**Clec7a (C-type lectin domain family 7 member A) in Mus musculus [Q6QLQ4]**

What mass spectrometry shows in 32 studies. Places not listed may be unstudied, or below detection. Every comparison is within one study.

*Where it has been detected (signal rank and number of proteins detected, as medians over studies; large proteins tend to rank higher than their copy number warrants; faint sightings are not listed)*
• spinal cord macrophages; rank 910 of 8400 (1 study)
• alveolar macrophages; rank 960 of 4000 (1 study)
• cultured microglia; rank 1500 of 7000 (1 study)
• bone marrow-derived dendritic cells; rank 1000 of 2900 (2 studies, 930 to 1200)
• bone marrow-derived dendritic cells (Mus musculus with Murine coronavirus); rank 1000 of 2600 (1 study)
• blood myeloid cells; rank 1600 of 6000 (1 study)
• bone marrow inflammatory monocytes; rank 1900 of 6700 (1 study)
• BV-2 cells; rank 2500 of 8100 (1 study)
• bone marrow monocytes; rank 1900 of 4100 (1 study)
• pulmonary artery smooth muscle cells; rank 1500 of 2200 (1 study)
• synovial fluid cells; rank 2100 of 3100 (1 study)
• immortalized bone marrow-derived macrophages; rank 3000 of 5700 (2 studies, 2800 to 3100)
• microglia; rank 3300 of 6300 (3 studies, 3100 to 3400)
• lung neutrophils; rank 2900 of 4200 (1 study)
• peritoneal macrophages; rank 3900 of 6800 (1 study)
• gonadal white adipocytes; rank 4100 of 7600 (1 study)
• AML cells; rank 3600 of 5600 (1 study)
• lung; rank 4200 of 6000 (2 studies, 2000 to 6400)
• splenic red pulp macrophages; rank 4400 of 6400 (1 study)
• IMG microglial cells; rank 5200 of 8100 (1 study)

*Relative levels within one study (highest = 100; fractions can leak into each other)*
• cultured microglia 100, BV-2 cells 48, microglia 1

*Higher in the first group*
• Wnt5a/Wnt5b double knockout vs wild type, both given DSS, in blood neutrophils from adult mice with DSS-induced colitis: 1.9x (n=3)
• GATA-2 -77 enhancer mutant vs wild type, in FACS-sorted blood progenitor cells from mice: 3.2x (n=3)
• AML1-ETO-driven vs MLL-AF9-driven leukemia, in leukemia stem cell-enriched GFP+Kit+ bone marrow cells from mice transplanted with LSK cells transduced with an oncogene: quantified only in AML1-ETO (n=4)
• CDAHFD vs regular chow, in liver of mice: 3.6x (n=6)
• hepatocyte-specific Atg7 knockout vs control, in cytoplasmic fraction of livers from 3-month-old C57BL/6 mice: 5.5x
• hepatocyte Atg7 knockout with p62 S351A vs control, in cytoplasmic fraction of livers from 3-month-old C57BL/6 mice: 8.1x
• bleomycin vs saline, in Vcan heterozygous mice, in lung tissue of mice: 4.2x (n=3)
• APP NL-G-F knock-in vs wild type, 6 months old, in CD11b-positive microglia isolated from cerebrum of mice: 12x (n=3)
• APP NL-G-F knock-in vs wild type, 12 months old, in CD11b-positive microglia isolated from cerebrum of mice: 8.5x (n=3)
• Cln3Δex7/8 homozygous vs control, at 12 months of age, in acutely isolated (CD11b MACS) microglia from mice: 2.1x (n=4)
• IFN-γ activation vs resting, in phagosomes isolated from RAW264.7 mouse macrophages: quantified only in IFN-γ (n=3)

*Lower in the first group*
• LPS (10 ng/ml, 24 h) vs untreated, in bone marrow-derived macrophages differentiated in vitro with M-CSF from C57BL/6J mice: 3.4x (n=4)
• LPS plus dexamethasone vs LPS alone (24 h), in bone marrow-derived macrophages differentiated in vitro with M-CSF from C57BL/6J mice: 2x (n=4)
• LPS (24 h) vs untreated, in wild type cells, in immortalized adult-derived mouse microglial (IMG) cells: 6.8x (n=3)
• LPS (24 h) vs untreated, in Kdm5b knockout cells, in immortalized adult-derived mouse microglial (IMG) cells: 5.1x (n=3)
• Kdm5b knockout pool vs wild type, both with 50 mM ethanol for 24 h, in immortalized adult-derived mouse microglial (IMG) cells: 1.6x (n=3)
• LPS (24 h) vs untreated, in immortalized mouse macrophages (wild type): 4.5x (n=3)
• cold (5 °C) vs thermoneutral (30 °C), 3 weeks, in subcutaneous white adipose tissue of male C57BL/6J mice: 2x (n=5)

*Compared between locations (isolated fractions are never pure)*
• CD11b-high vs CD11b-low precursors, both from control mice, in Mus musculus bone marrow monocytes: 1.9x higher (n=4)